## AK3 (GTP:AMP phosphotransferase AK3, mitochondrial), Homo sapiens (entries 1 to 272 of 1091)

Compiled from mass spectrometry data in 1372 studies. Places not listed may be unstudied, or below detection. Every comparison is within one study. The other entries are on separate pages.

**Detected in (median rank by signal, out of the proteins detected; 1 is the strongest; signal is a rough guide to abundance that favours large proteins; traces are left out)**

- hepatocyte-like cells | no. 78 of 3300 (1 study)
- occipital artery | no. 96 of 4200 (1 study)
- valve interstitial cells | no. 140 of 7600 (1 study)
- astrocytes (Homo sapiens with Human immunodeficiency virus 1 with Severe acute respiratory syndrome coronavirus 2) | no. 140 of 5600 (1 study)
- temporal artery | no. 150 of 4200 (1 study)
- Hep3B2.1-7 cells | no. 180 of 6600 (1 study)
- astrocytes (Homo sapiens with Severe acute respiratory syndrome coronavirus 2) | no. 170 of 5600 (1 study)
- induced hepatocytes | no. 180 of 5900 (1 study)
- transplanted colon organoids | no. 160 of 4700 (1 study)
- myocardium | no. 140 of 2800 (1 study)
- HEL92.1.7 cells | no. 200 of 5800 (1 study)
- stem cell-derived islets | no. 180 of 4700 (1 study)
- fibroblasts (Homo sapiens with Human betaherpesvirus 5) | no. 230 of 6900 (1 study)
- colon goblet cells | no. 230 of 6800 (1 study)
- pericytes (Homo sapiens with Severe acute respiratory syndrome coronavirus 2) | no. 220 of 6500 (1 study)
- proximal tubular epithelial cells | no. 230 of 6400 (1 study)
- pancreatic neuroendocrine neoplasm | no. 250 of 7000 (1 study)
- left ventricle myocardium | no. 150 of 2700 (3 studies, 61 to 600)
- liver spheroids | no. 180 of 3700 (2 studies, 160 to 200)
- mobilized peripheral blood CD34+ cells | no. 280 of 8300 (1 study)
- HEL cells | no. 220 of 5500 (1 study)
- left ventricle | no. 220 of 5000 (5 studies, 170 to 320)
- skin tumor | no. 260 of 6500 (1 study)
- K029A cells | no. 260 of 6600 (1 study)
- left atrium | no. 250 of 5300 (1 study)
- C3A cells | no. 200 of 3400 (1 study)
- pericytes (Homo sapiens with Human immunodeficiency virus 1 with Severe acute respiratory syndrome coronavirus 2) | no. 280 of 6500 (1 study)
- adrenal gland | no. 280 of 6300 (3 studies, 270 to 510)
- soleus muscle | no. 240 of 4700 (2 studies, 170 to 310)
- kidney tubules | no. 260 of 5000 (1 study)
- rectal cancer | no. 240 of 4000 (1 study)
- primary hepatocytes | no. 260 of 4900 (3 studies, 150 to 420)
- cultured adipocytes | no. 290 of 6000 (1 study)
- leukemic stem/progenitor cells | no. 340 of 7800 (1 study)
- kidney tubulointerstitium | no. 310 of 6800 (1 study)
- interventricular septum | no. 290 of 5400 (1 study)
- pericytes | no. 320 of 6500 (1 study)
- right atrium | no. 300 of 5200 (2 studies, 250 to 350)
- SW1463 cells | no. 390 of 8600 (1 study)
- type 1 skeletal muscle fibers | no. 190 of 1900 (1 study)
- jejunal enterocytes | no. 350 of 6200 (1 study)
- 1411H cells | no. 200 of 2100 (1 study)
- heart left ventricle | no. 260 of 3100 (5 studies, 220 to 390)
- UT-7 cells | no. 350 of 5900 (1 study)
- iPSC-derived dopaminergic neurons | no. 440 of 8800 (1 study)
- iPSC-derived retinal pigment epithelium | no. 410 of 7600 (1 study)
- hepatocytes | no. 280 of 3500 (7 studies, 190 to 320)
- HepAD38 cells | no. 320 of 4400 (1 study)
- A549-hACE2 cells | no. 410 of 6700 (1 study)
- A549-hACE2 cells (Homo sapiens with Severe acute respiratory syndrome coronavirus 2) | no. 410 of 6700 (1 study)
- skin mast cells | no. 280 of 2900 (1 study)
- heart | no. 250 of 2400 (6 studies, 170 to 300)
- Ewing sarcoma xenograft tumors (Homo sapiens with Mus musculus) | no. 390 of 5600 (1 study)
- synovial membrane | no. 440 of 7000 (1 study)
- HBLAK cells | no. 270 of 2400 (1 study)
- brain | no. 370 of 4700 (5 studies, 320 to 960)
- right atrial appendage | no. 350 of 3900 (1 study)
- HepG2 cells | no. 430 of 5800 (21 studies, middle half 290 to 600)
- adipose tissue mast cells | no. 310 of 3000 (1 study)
- brown adipocytes | no. 320 of 3100 (1 study)
- liver | no. 400 of 4700 (21 studies, middle half 250 to 500)
- endothelial colony forming cells | no. 540 of 8300 (1 study)
- N/TERT-1 keratinocytes | no. 500 of 6900 (1 study)
- substantia nigra | no. 420 of 4800 (3 studies, 310 to 580)
- ME-1 cells | no. 460 of 5800 (1 study)
- hepatocyte spheroids | no. 350 of 3200 (3 studies, 320 to 390)
- VL-17A cells | no. 480 of 6100 (1 study)
- testis | no. 470 of 5700 (1 study)
- right ventricle myocardium | no. 320 of 2600 (1 study)
- Huh7 cells (Homo sapiens with MERS coronavirus) | no. 520 of 6900 (1 study)
- KM12SM cells | no. 510 of 6700 (1 study)
- cancer-associated fibroblasts | no. 520 of 6700 (2 studies, 410 to 630)
- AGS cells | no. 460 of 5300 (3 studies, 290 to 890)
- Huh7 cells (Homo sapiens with SARS coronavirus) | no. 520 of 6500 (1 study)
- blood outgrowth endothelial cells | no. 590 of 8300 (1 study)
- liver metastasis | no. 540 of 7000 (1 study)
- cardiac organoids | no. 470 of 5200 (2 studies, 200 to 740)
- colorectal adenoma | no. 490 of 5200 (2 studies, 210 to 770)
- retinal pigment epithelium | no. 570 of 7100 (1 study)
- KM12C cells | no. 560 of 6800 (1 study)
- skeletal muscle | no. 320 of 2100 (17 studies, middle half 290 to 400)
- hepatic progenitor cells | no. 400 of 3400 (1 study)
- type 2 skeletal muscle fibers | no. 300 of 1900 (1 study)
- liver endothelial cells | no. 640 of 8400 (1 study)
- epithelium overlying fibroblastic foci | no. 360 of 2500 (1 study)
- LS1034 cells | no. 640 of 7900 (1 study)
- WI-38 cells | no. 360 of 2500 (1 study)
- jejunal mucosa | no. 580 of 6400 (1 study)
- placental villi (Homo sapiens with Zika virus) | no. 410 of 3200 (1 study)
- astrocytes | no. 460 of 4000 (3 studies, 310 to 1300)
- muscle-tendon tissue | no. 400 of 3000 (1 study)
- placenta | no. 290 of 1600 (3 studies, 200 to 740)
- lung endothelial cells | no. 680 of 8500 (1 study)
- enteroids | no. 590 of 6300 (1 study)
- adipocytes | no. 450 of 3700 (2 studies, 360 to 550)
- exocrine pancreas | no. 560 of 5800 (2 studies, 440 to 680)
- granulosa cells | no. 470 of 4000 (4 studies, 300 to 860)
- pancreatic duct-like organoids | no. 540 of 5200 (2 studies, 500 to 580)
- OVCAR-3 cells | no. 640 of 7300 (3 studies, 270 to 1300)
- osteoblasts | no. 640 of 7100 (1 study)
- hepatic stellate cells | no. 610 of 6400 (1 study)
- kidney endothelial cells | no. 710 of 8500 (1 study)
- meningioma | no. 360 of 2100 (1 study)
- skeletal muscle fibers | no. 370 of 2300 (6 studies, 250 to 660)
- OV231 cells | no. 650 of 7200 (1 study)
- left atrial appendage | no. 370 of 2200 (1 study)
- VCaP cells | no. 620 of 6300 (2 studies, 620 to 630)
- kidney | no. 410 of 2700 (10 studies, middle half 290 to 570)
- bone marrow plasma cells | no. 550 of 4900 (2 studies, 550 to 560)
- stem cell-derived cardiomyocyte aggregates | no. 500 of 4000 (1 study)
- intestinal epithelial cell monolayers | no. 580 of 5500 (1 study)
- iPSC-derived neuronal cells | no. 690 of 7600 (1 study)
- jejunal enteroids | no. 650 of 6700 (1 study)
- H292 cells | no. 320 of 1700 (1 study)
- cardiac endothelial cells | no. 740 of 8400 (1 study)
- double-positive cells | no. 610 of 5800 (1 study)
- patient-derived tumoroids | no. 660 of 6600 (1 study)
- placental villi | no. 460 of 3200 (1 study)
- mitral valve | no. 440 of 3000 (1 study)
- LX-2 cells | no. 700 of 7300 (2 studies, 230 to 1200)
- iPSC-derived astrocytes | no. 680 of 6800 (4 studies, 190 to 1200)
- iPSC-derived cardiomyocytes | no. 560 of 4600 (8 studies, middle half 450 to 860)
- platelets | no. 480 of 3300 (6 studies, 230 to 540)
- gingival fibroblasts (Homo sapiens with Human alphaherpesvirus 1) | no. 600 of 5200 (1 study)
- kidney tubular epithelial cells | no. 800 of 9200 (1 study)
- nasal epithelium ALI culture (Homo sapiens with Severe acute respiratory syndrome coronavirus 2) | no. 550 of 4300 (1 study)
- colon | no. 550 of 4300 (9 studies, middle half 530 to 800)
- anterior lens capsule | no. 620 of 5500 (1 study)
- bone marrow mesenchymal stromal cells | no. 590 of 4800 (2 studies, 550 to 620)
- skull bone marrow | no. 560 of 4300 (1 study)
- iPSC-derived midbrain dopaminergic neurons | no. 700 of 6800 (2 studies, 520 to 880)
- nasal mucosa | no. 540 of 4000 (1 study)
- ovarian clear cell carcinoma cells | no. 670 of 6100 (1 study)
- HLE-B3 cells | no. 580 of 4600 (1 study)
- Purkinje cells | no. 500 of 3400 (1 study)
- SET-2 cells | no. 660 of 5900 (1 study)
- placenta barrier model | no. 720 of 7000 (1 study)
- nasal epithelium ALI culture | no. 570 of 4300 (1 study)
- SNU-C5 cells (Homo sapiens with Escherichia coli) | no. 840 of 9100 (1 study)
- synovial fibroblasts | no. 560 of 4100 (2 studies, 350 to 780)
- neurons | no. 670 of 5800 (1 study)
- CA1 region of hippocampus | no. 650 of 5300 (1 study)
- medulloblastoma | no. 780 of 7700 (2 studies, 660 to 900)
- thyroid gland | no. 560 of 4000 (3 studies, 300 to 790)
- iPSC-derived astrocytes (Homo sapiens with JC polyomavirus) | no. 780 of 7600 (1 study)
- kidney cortex | no. 620 of 4600 (2 studies, 440 to 790)
- SNU-C5 cells | no. 800 of 8000 (1 study)
- liver microtissues | no. 330 of 1300 (1 study)
- carotid artery | no. 420 of 2200 (1 study)
- telencephalic organoids | no. 700 of 5900 (1 study)
- hippocampus | no. 590 of 4100 (4 studies, 540 to 790)
- MCF10A cells | no. 610 of 4500 (10 studies, middle half 500 to 870)
- intestinal organoid monolayers (Homo sapiens with microbial community) | no. 730 of 6300 (1 study)
- HFFF-TERT fibroblasts (Homo sapiens with Human betaherpesvirus 5) | no. 770 of 7000 (2 studies, 640 to 890)
- low-grade serous ovarian carcinoma cell lines | no. 680 of 5500 (1 study)
- entorhinal cortex | no. 640 of 4800 (1 study)
- vertebra | no. 700 of 5700 (1 study)
- colorectal cancer organoids | no. 630 of 4600 (4 studies, 260 to 1200)
- iPSC-derived cardioids | no. 630 of 4600 (1 study)
- Huh7 cells (Homo sapiens with Severe acute respiratory syndrome coronavirus 2) | no. 710 of 5900 (2 studies, 560 to 870)
- giant cell tumor of bone cells | no. 780 of 7000 (1 study)
- duodenum | no. 340 of 1300 (2 studies, 250 to 430)
- vertebra bone marrow | no. 690 of 5400 (1 study)
- subcutaneous adipose tissue | no. 520 of 3100 (4 studies, 430 to 920)
- NCI-H292 cells | no. 430 of 2000 (1 study)
- perirhinal cortex | no. 670 of 4900 (1 study)
- lymphoma cell lines | no. 910 of 9100 (1 study)
- pancreatic islets | no. 650 of 4700 (3 studies, 390 to 760)
- pelvis bone marrow | no. 710 of 5500 (1 study)
- LS180 cells | no. 1000 of 11000 (1 study)
- differentiated neural progenitor cells | no. 740 of 5900 (1 study)
- CD34+ hematopoietic stem/progenitor cells | no. 810 of 7000 (1 study)
- CD4+CCR6+ T cells | no. 680 of 5000 (1 study)
- SNU-423 cells | no. 790 of 6600 (1 study)
- peripheral blood AML blasts | no. 730 of 5500 (1 study)
- PEO1 cells | no. 780 of 6300 (1 study)
- MRC-5 cells | no. 760 of 5900 (1 study)
- LNCaP AI cells | no. 810 of 6700 (1 study)
- iPSC-derived cardiac cells | no. 820 of 6800 (1 study)
- glomeruli | no. 620 of 3800 (2 studies, 450 to 780)
- SF188 cells | no. 520 of 2800 (1 study)
- SaOS-2 cells | no. 740 of 5400 (2 studies, 340 to 1100)
- chorionic villi | no. 340 of 1100 (2 studies, 330 to 350)
- frontal cortex | no. 590 of 3500 (6 studies, 310 to 930)
- podocytes | no. 520 of 2700 (2 studies, 450 to 590)
- LP-1 cells | no. 910 of 8100 (1 study)
- middle temporal gyrus | no. 580 of 3200 (1 study)
- alveoli | no. 380 of 1400 (1 study)
- brain endothelial cells | no. 940 of 8500 (1 study)
- microglia | no. 870 of 7200 (1 study)
- peripheral blood mononuclear cells | no. 800 of 6100 (4 studies, 520 to 910)
- DKFZ-BT66 cells | no. 780 of 5700 (1 study)
- honeycomb cyst airway | no. 610 of 3500 (1 study)
- medulloblastoma tumor | no. 940 of 8300 (1 study)
- urothelial tumor cells | no. 630 of 3700 (1 study)
- craniopharyngioma | no. 630 of 3600 (1 study)
- ovarian tumor | no. 890 of 7300 (3 studies, 720 to 1000)
- aortic endothelial cells | no. 820 of 6100 (2 studies, 720 to 920)
- medulla oblongata | no. 570 of 2900 (1 study)
- peripheral blood leukemia cells | no. 790 of 5600 (3 studies, 710 to 880)
- skin-derived mast cells | no. 670 of 4100 (1 study)
- chronic lymphocytic leukemia cells | no. 660 of 3800 (3 studies, 600 to 820)
- gingival epithelial cells | no. 360 of 1100 (1 study)
- HepaRG cells | no. 500 of 2200 (3 studies, 340 to 540)
- cartilage chondrocytes | no. 590 of 3100 (1 study)
- osteosarcoma cells | no. 900 of 7100 (1 study)
- SK-N-SH cells (Homo sapiens with Severe acute respiratory syndrome coronavirus 2) | no. 730 of 4600 (1 study)
- colon organoids | no. 620 of 3300 (3 studies, 320 to 1100)
- breast cell lines | no. 520 of 2300 (1 study)
- epidermal keratinocytes | no. 620 of 3400 (2 studies, 330 to 920)
- premotor cortex | no. 650 of 3700 (1 study)
- induced neurons | no. 820 of 5900 (5 studies, 140 to 1300)
- CD8+ CAR-T cells | no. 860 of 6400 (1 study)
- sensorimotor cortex | no. 620 of 3200 (1 study)
- iPSC-derived endothelial cells | no. 890 of 6700 (1 study)
- limbal epithelial stem cells | no. 700 of 4100 (1 study)
- pancreatic stroma | no. 490 of 2000 (1 study)
- MCF7 and T47D cells | no. 940 of 7400 (1 study)
- SW480 cells | no. 880 of 6500 (9 studies, middle half 680 to 980)
- myospheres | no. 540 of 2500 (1 study)
- umbilical vein endothelial cells | no. 840 of 5900 (3 studies, 700 to 1600)
- CD4+ CAR-T cells | no. 780 of 5100 (1 study)
- cerebral cortex | no. 810 of 5500 (5 studies, 620 to 1000)
- VM-Cub-1 cells | no. 540 of 2400 (1 study)
- MEG-01 cells | no. 950 of 7300 (2 studies, 500 to 1400)
- cervical squamous cell carcinoma cells | no. 880 of 6300 (1 study)
- tubulointerstitium | no. 400 of 1300 (1 study)
- NCI-H1568 cells | no. 940 of 7200 (1 study)
- motor cortex | no. 620 of 3000 (1 study)
- melanoma | no. 960 of 7300 (3 studies, 820 to 1900)
- A549 cells (Homo sapiens with Influenza A virus) | no. 940 of 7100 (4 studies, 390 to 1300)
- gastric cancer cell lines | no. 970 of 7500 (1 study)
- colon mucosa | no. 690 of 3700 (4 studies, 630 to 760)
- small airway | no. 580 of 2600 (1 study)
- OV81.2 cells | no. 960 of 7200 (1 study)
- paraganglioma | no. 670 of 3500 (1 study)
- brainstem | no. 720 of 4000 (1 study)
- pheochromocytoma cells | no. 680 of 3600 (1 study)
- iPSC-derived myoblasts | no. 860 of 5700 (1 study)
- QBI-293 cells | no. 960 of 7000 (1 study)
- renal proximal tubular epithelial cells | no. 1000 of 7500 (1 study)
- U-87 MG cells | no. 990 of 7400 (3 studies, 660 to 1100)
- coronary artery endothelial cells | no. 720 of 3900 (4 studies, 480 to 1000)
- tumor | no. 920 of 6200 (1 study)
- endometrium | no. 730 of 4000 (1 study)
- skin | no. 630 of 2900 (11 studies, middle half 550 to 810)
- OCI-Ly1 cells | no. 1000 of 7900 (1 study)
- T-ALL cells | no. 1000 of 7500 (1 study)
- ileum | no. 700 of 3500 (1 study)
- diffuse intrinsic pontine glioma cells | no. 600 of 2600 (1 study)
- pancreatic tumor | no. 1000 of 7600 (3 studies, 1000 to 1100)
- LNCaP cells | no. 830 of 5000 (8 studies, middle half 680 to 1100)
- pancreas | no. 710 of 3600 (6 studies, 400 to 930)
- skeletal muscle myotubes | no. 690 of 3400 (2 studies, 660 to 720)
- AML cells | no. 900 of 5800 (4 studies, 510 to 1500)
- dental pulp stem cells | no. 780 of 4400 (1 study)
- colorectal tumor | no. 750 of 4000 (5 studies, 630 to 1700)
- HSMM-C3 cells | no. 760 of 4100 (1 study)
- HUVEC | no. 920 of 6000 (7 studies, 520 to 1400)
- Huh7 cells | no. 1000 of 7000 (12 studies, middle half 810 to 1400)
- MRC-5 cells (Homo sapiens with Simian adenovirus Y25 with Severe acute respiratory syndrome coronavirus 2) | no. 920 of 5900 (1 study)
- ARPE-19 cells | no. 970 of 6600 (2 studies, 940 to 1000)
- bone marrow | no. 740 of 3800 (2 studies, 470 to 1000)
- KGN cells | no. 760 of 4100 (3 studies, 440 to 960)
- blood platelets | no. 610 of 2600 (4 studies, 320 to 920)
- renal proximal tubular epithelial cells (Homo sapiens with BK polyomavirus) | no. 1000 of 7500 (1 study)
- macrophages | no. 730 of 3600 (2 studies, 510 to 950)
- HFF-1 cells (Homo sapiens with Human betaherpesvirus 5) | no. 860 of 5100 (1 study)
- NB1 cells | no. 1100 of 8300 (2 studies, 1000 to 1200)
- foreskin fibroblasts | no. 870 of 5100 (2 studies, 740 to 1000)
- prostate | no. 620 of 2500 (3 studies, 180 to 670)
- BJ fibroblasts | no. 610 of 2500 (1 study)